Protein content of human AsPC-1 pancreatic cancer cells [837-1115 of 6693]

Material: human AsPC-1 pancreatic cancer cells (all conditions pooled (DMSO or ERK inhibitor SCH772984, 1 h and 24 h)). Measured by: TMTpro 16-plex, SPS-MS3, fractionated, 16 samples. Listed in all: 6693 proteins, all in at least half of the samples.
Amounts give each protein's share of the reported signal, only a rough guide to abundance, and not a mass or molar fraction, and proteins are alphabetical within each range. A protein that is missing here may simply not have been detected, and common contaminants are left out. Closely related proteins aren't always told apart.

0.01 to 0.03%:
ACAA2 (3-ketoacyl-CoA thiolase, mitochondrial); ACACA (Acetyl-CoA carboxylase 1); ACADM (Medium-chain specific acyl-CoA dehydrogenase, mitochondrial); ACBD5 (Acyl-CoA-binding domain-containing protein 5); ACOT7 (Cytosolic acyl coenzyme A thioester hydrolase); ACSL4 (Long-chain-fatty-acid--CoA ligase 4); ACTR2 (Actin-related protein 2); ADD3 (Gamma-adducin); ADGRE5 (Adhesion G protein-coupled receptor E5).
ADRM1 (Proteasomal ubiquitin receptor ADRM1); ADSS2 (Adenylosuccinate synthetase isozyme 2); AGPS (Alkyldihydroxyacetonephosphate synthase, peroxisomal); AKAP13 (A-kinase anchor protein 13); AKR7A2 (Aflatoxin B1 aldehyde reductase member 2); ALDH3A1 (Aldehyde dehydrogenase, dimeric NADP-preferring); ALDH9A1 (4-trimethylaminobutyraldehyde dehydrogenase); ANKHD1 (Ankyrin repeat and KH domain-containing protein 1); ANLN (Anillin).
ANP32B (Acidic leucine-rich nuclear phosphoprotein 32 family member B); ANXA13 (Annexin A13); ANXA7 (Annexin A7); AP1B1 (AP-1 complex subunit beta-1); AP2A2 (AP-2 complex subunit alpha-2); API5 (Apoptosis inhibitor 5); APLP2 (Amyloid beta precursor like protein 2); ARFGEF2 (Brefeldin A-inhibited guanine nucleotide-exchange protein 2); ARHGEF2 (Rho guanine nucleotide exchange factor 2).
ARL1 (ADP-ribosylation factor-like protein 1); ARPC1B (Actin-related protein 2/3 complex subunit 1B); ARPC5 (Actin-related protein 2/3 complex subunit 5); ATP1B1 (Sodium/potassium-transporting ATPase subunit beta-1); ATP2B4 (Plasma membrane calcium-transporting ATPase 4); ATP5IF1 (ATPase inhibitor, mitochondrial); ATP6V1C1 (V-type proton ATPase subunit C 1); BAG6 (Large proline-rich protein BAG6); BANF1 (Barrier-to-autointegration factor).
BAZ1B (Tyrosine-protein kinase BAZ1B); BRIX1 (Ribosome biogenesis protein BRX1 homolog); BUD31 (Protein BUD31 homolog); BZW2 (eIF5-mimic protein 1); CA2 (Carbonic anhydrase 2); CAB39 (Calcium-binding protein 39); CBX3 (Chromobox protein homolog 3); CBX5 (Chromobox protein homolog 5); CCDC6 (Coiled-coil domain-containing protein 6).
CDK1 (Cyclin-dependent kinase 1); CEP170 (Centrosomal protein of 170 kDa); CLIP1 (CAP-Gly domain-containing linker protein 1); CNOT1 (CCR4-NOT transcription complex subunit 1); COL17A1 (Collagen alpha-1(XVII) chain); COPE (Coatomer subunit epsilon); COPS4 (COP9 signalosome complex subunit 4); COPS6 (COP9 signalosome complex subunit 6); CORO1B (Coronin-1B).
COX5A (Cytochrome c oxidase subunit 5A, mitochondrial); COX5B (Cytochrome c oxidase subunit 5B, mitochondrial); COX7A2 (Cytochrome c oxidase subunit 7A2, mitochondrial); CRKL (Crk-like protein); CSNK2B (Casein kinase II subunit beta); CSRP1 (Cysteine and glycine-rich protein 1); DARS2 (Aspartate--tRNA ligase, mitochondrial); DCTN1 (Dynactin subunit 1); DCTN2 (Dynactin subunit 2).
DDX19A (ATP-dependent RNA helicase DDX19A); DDX23 (Probable ATP-dependent RNA helicase DDX23); DDX27 (Probable ATP-dependent RNA helicase DDX27); DGKA (Diacylglycerol kinase alpha); DHFR (Dihydrofolate reductase); DNAJA1 (DnaJ homolog subfamily A member 1); DNAJC13 (DnaJ homolog subfamily C member 13); DNAJC9 (DnaJ homolog subfamily C member 9); DNMT1 (DNA (cytosine-5)-methyltransferase 1).
DSTN (Destrin); DUT (Deoxyuridine 5'-triphosphate nucleotidohydrolase, mitochondrial); DYNC1I2 (Cytoplasmic dynein 1 intermediate chain 2); DYNC1LI1 (Cytoplasmic dynein 1 light intermediate chain 1); ECH1 (Delta(3,5)-Delta(2,4)-dienoyl-CoA isomerase, mitochondrial); ECI2 (Enoyl-CoA delta isomerase 2); EEA1 (Early endosome antigen 1); EIF2A (Eukaryotic translation initiation factor 2A); EIF2AK2 (Interferon-induced, double-stranded RNA-activated protein kinase).
EIF2S1 (Eukaryotic translation initiation factor 2 subunit 1); EIF2S3/EIF2S3B (Eukaryotic translation initiation factor 2 subunit 3); EIF3G (Eukaryotic translation initiation factor 3 subunit G); EIF3H (Eukaryotic translation initiation factor 3 subunit H); EIF3I (Eukaryotic translation initiation factor 3 subunit I); EIF3J (Eukaryotic translation initiation factor 3 subunit J); EIF3K (Eukaryotic translation initiation factor 3 subunit K); EIF3M (Eukaryotic translation initiation factor 3 subunit M); ELAVL1 (ELAV-like protein 1).
EMD (Emerin); ERH (Enhancer of rudimentary homolog); FAHD1 (Oxaloacetate tautomerase FAHD1, mitochondrial); FAM114A1 (Protein NOXP20); FARSB (Phenylalanine--tRNA ligase beta subunit); FEN1 (Flap endonuclease 1); FKBP5 (Peptidyl-prolyl cis-trans isomerase FKBP5); GBA1 (Lysosomal acid glucosylceramidase); GBF1 (Golgi-specific brefeldin A-resistance guanine nucleotide exchange factor 1).
GEMIN5 (Gem-associated protein 5); GFUS (GDP-L-fucose synthase); GLRX3 (Glutaredoxin-3); GNPDA1 (Glucosamine-6-phosphate deaminase 1); GOLGA4 (Golgin subfamily A member 4); GSTO1 (Glutathione S-transferase omega-1); HARS1 (Histidine--tRNA ligase, cytoplasmic); HDAC1 (Histone deacetylase 1); HK1 (Hexokinase-1).
HMOX2 (Heme oxygenase 2); HP1BP3 (Heterochromatin protein 1-binding protein 3); HSD17B11 (Estradiol 17-beta-dehydrogenase 11); HSDL2 (Hydroxysteroid dehydrogenase-like protein 2); HSPA4L (Heat shock 70 kDa protein 4L); IDH2 (Isocitrate dehydrogenase [NADP], mitochondrial); IGF2R (Cation-independent mannose-6-phosphate receptor); IK (Protein Red); IKBIP (Inhibitor of nuclear factor kappa-B kinase-interacting protein).
ILK (Scaffold protein ILK); INPP1 (Inositol polyphosphate 1-phosphatase); IPO4 (Importin-4); IQGAP3 (Ras GTPase-activating-like protein IQGAP3); ITGA6 (Integrin alpha-6); ITPRID2 (Protein ITPRID2); KIF4A (Chromosome-associated kinesin KIF4A); KNTC1 (Kinetochore-associated protein 1); LACTB2 (Endoribonuclease LACTB2).
LCN2 (Neutrophil gelatinase-associated lipocalin); LMAN2 (Vesicular integral-membrane protein VIP36); LONP1 (Lon protease homolog, mitochondrial); LRBA (Lipopolysaccharide-responsive and beige-like anchor protein); LSM14B (Protein LSM14 homolog B); LUC7L2 (Putative RNA-binding protein Luc7-like 2); MAT2A (S-adenosylmethionine synthase isoform type-2); MAT2B (Methionine adenosyltransferase 2 subunit beta); MCCC2 (Methylcrotonoyl-CoA carboxylase beta chain, mitochondrial).
MCM7 (DNA replication licensing factor MCM7); MET (Hepatocyte growth factor receptor); MIA3 (Transport and Golgi organization protein 1 homolog); MTA2 (Metastasis-associated protein MTA2); MTAP (S-methyl-5'-thioadenosine phosphorylase); MUC17 (Mucin-17); MYBBP1A (Myb-binding protein 1A); MYDGF (Myeloid-derived growth factor); MYG1 (MYG1 exonuclease).
MYO1E (Unconventional myosin-Ie); NAA15 (N-alpha-acetyltransferase 15, NatA auxiliary subunit); NAA25 (N-alpha-acetyltransferase 25, NatB auxiliary subunit); NANS (N-acetylneuraminate-9-phosphate synthase); NASP (Nuclear autoantigenic sperm protein); NCAPD2 (Condensin complex subunit 1); NCBP3 (Nuclear cap-binding protein subunit 3); NDUFA5 (NADH dehydrogenase [ubiquinone] 1 alpha subcomplex subunit 5); NIBAN2 (Protein Niban 2).
NIT2 (Omega-amidase NIT2); NOP2 (28S rRNA (cytosine(4447)-C(5))-methyltransferase); NPC2 (NPC intracellular cholesterol transporter 2); NSF (Vesicle-fusing ATPase); NUCB1 (Nucleobindin-1); NUDT21 (Cleavage and polyadenylation specificity factor subunit 5); NUP133 (Nuclear pore complex protein Nup133); NUP214 (Nuclear pore complex protein Nup214); NUP98 (Nuclear pore complex protein Nup98-Nup96).
OAS3 (2'-5'-oligoadenylate synthase 3); PAFAH1B1 (Platelet-activating factor acetylhydrolase IB subunit beta); PARN (Poly(A)-specific ribonuclease PARN); PDCD10 (Programmed cell death protein 10); PDS5A (Sister chromatid cohesion protein PDS5 homolog A); PELP1 (Proline-, glutamic acid- and leucine-rich protein 1); PFAS (Phosphoribosylformylglycinamidine synthase); PGM1 (Phosphoglucomutase-1); PKN2 (Serine/threonine-protein kinase N2).
PKP3 (Plakophilin-3); PMM2 (Phosphomannomutase 2); PNPT1 (Polyribonucleotide nucleotidyltransferase 1, mitochondrial); PPFIBP1 (Liprin-beta-1); PPM1G (Protein phosphatase 1G); PPME1 (Protein phosphatase methylesterase 1); PPP2CB (Serine/threonine-protein phosphatase 2A catalytic subunit beta isoform); PPP2R2A (Serine/threonine-protein phosphatase 2A 55 kDa regulatory subunit B alpha isoform); PPP2R5D (Serine/threonine-protein phosphatase 2A 56 kDa regulatory subunit delta isoform).
PPP5C (Serine/threonine-protein phosphatase 5); PRKAR1A (cAMP-dependent protein kinase type I-alpha regulatory subunit); PRPF19 (Pre-mRNA-processing factor 19); PSMA2 (Proteasome subunit alpha type-2); PSMA3 (Proteasome subunit alpha type-3); PSMB4 (Proteasome subunit beta type-4); PSMB5 (Proteasome subunit beta type-5); PSMD13 (26S proteasome non-ATPase regulatory subunit 13); PSMD4 (26S proteasome non-ATPase regulatory subunit 4).
PSMD5 (26S proteasome non-ATPase regulatory subunit 5); PSMD6 (26S proteasome non-ATPase regulatory subunit 6); PSME2 (Proteasome activator complex subunit 2); PSME3 (Proteasome activator complex subunit 3); PSPC1 (Paraspeckle component 1); PTCD3 (Small ribosomal subunit protein mS39); PTGES2 (Prostaglandin E synthase 2); PTPN1 (Tyrosine-protein phosphatase non-receptor type 1); RAB2A (Ras-related protein Rab-2A).
RAB6A (Ras-related protein Rab-6A); RAD23B (UV excision repair protein RAD23 homolog B); RECQL (ATP-dependent DNA helicase Q1); RMDN1 (Regulator of microtubule dynamics protein 1); RNASET2 (Ribonuclease T2); RO60 (RNA-binding protein RO60); RPL13 (Large ribosomal subunit protein eL13); RPL21 (Large ribosomal subunit protein eL21); RPS11 (Small ribosomal subunit protein uS17).
RPS15A (Small ribosomal subunit protein uS8); RPS16 (Small ribosomal subunit protein uS9); RPS6KA1 (Ribosomal protein S6 kinase alpha-1); RRM2 (Ribonucleoside-diphosphate reductase subunit M2); RTRAF (RNA transcription, translation and transport factor protein); S100A10 (Protein S100-A10); SAE1 (SUMO-activating enzyme subunit 1); SAFB (Scaffold attachment factor B1); SCARB2 (Lysosome membrane protein 2).
SDF4 (45 kDa calcium-binding protein); SEC22B (Vesicle-trafficking protein SEC22b); SEC24C (Protein transport protein Sec24C); SEC31A (Protein transport protein Sec31A); SEC63 (Translocation protein SEC63 homolog); SEPTIN11 (Septin-11); SERPINB6 (Serpin B6); SH3BGRL3 (SH3 domain-binding glutamic acid-rich-like protein 3); SLC25A1 (Tricarboxylate transport protein, mitochondrial).
SLC25A11 (Mitochondrial 2-oxoglutarate/malate carrier protein); SLC25A24 (Mitochondrial adenyl nucleotide antiporter SLC25A24); SMARCA5 (SWI/SNF-related matrix-associated actin-dependent regulator of chromatin subfamily A member 5); SMC4 (Structural maintenance of chromosomes protein 4); SMU1 (WD40 repeat-containing protein SMU1); SNRPB/SNRPN (Small nuclear ribonucleoprotein-associated proteins B and B'); SNRPD2 (Small nuclear ribonucleoprotein Sm D2); SNX2 (Sorting nexin-2); SPAG9 (C-Jun-amino-terminal kinase-interacting protein 4).
SRP72 (Signal recognition particle subunit SRP72); SRSF2 (Serine/arginine-rich splicing factor 2); SRSF5 (Serine/arginine-rich splicing factor 5); SSR1 (Translocon-associated protein subunit alpha); SSRP1 (FACT complex subunit SSRP1); STAM (Signal transducing adapter molecule 1); STK4 (Serine/threonine-protein kinase 4); STOML2 (Stomatin-like protein 2, mitochondrial); STT3B (Dolichyl-diphosphooligosaccharide--protein glycosyltransferase subunit STT3B).
STUB1 (E3 ubiquitin-protein ligase CHIP); STXBP2 (Syntaxin-binding protein 2); SUCLA2 (Succinate--CoA ligase [ADP-forming] subunit beta, mitochondrial); SUMF2 (Inactive C-alpha-formylglycine-generating enzyme 2); TANC1 (Protein TANC1); TAOK3 (Serine/threonine-protein kinase TAO3); TBCE (Tubulin-specific chaperone E); TBRG4 (FAST kinase domain-containing protein 4); TECPR1 (Tectonin beta-propeller repeat-containing protein 1).
THOC2 (THO complex subunit 2); TIMM13 (Mitochondrial import inner membrane translocase subunit Tim13); TJP1 (Tight junction protein 1); TM9SF2 (Transmembrane 9 superfamily member 2); TMX1 (Thioredoxin-related transmembrane protein 1); TOP2A (DNA topoisomerase 2-alpha); TOR1AIP1 (Torsin-1A-interacting protein 1); TPMT (Thiopurine S-methyltransferase); TPX2 (Targeting protein for Xklp2).
TRIP12 (E3 ubiquitin-protein ligase TRIP12); TRRAP (Transformation/transcription domain-associated protein); TUBA1A/TUBA3D/TUBA3C/… (Tubulin alpha-1A chain); TWF2 (Twinfilin-2); TXNDC17 (Thioredoxin domain-containing protein 17); UBA2 (SUMO-activating enzyme subunit 2); UQCRQ (Cytochrome b-c1 complex subunit 8); USO1 (General vesicular transport factor p115); USP14 (Ubiquitin carboxyl-terminal hydrolase 14).
USP15 (Ubiquitin carboxyl-terminal hydrolase 15); USP9X (Ubiquitin carboxyl-terminal hydrolase 9X); VAV2 (Guanine nucleotide exchange factor VAV2); VBP1 (Prefoldin subunit 3); VNN1 (Pantetheinase); VPS29 (Vacuolar protein sorting-associated protein 29); WASHC4 (WASH complex subunit 4); WDR12 (Ribosome biogenesis protein WDR12); XRN2 (5'-3' exoribonuclease 2).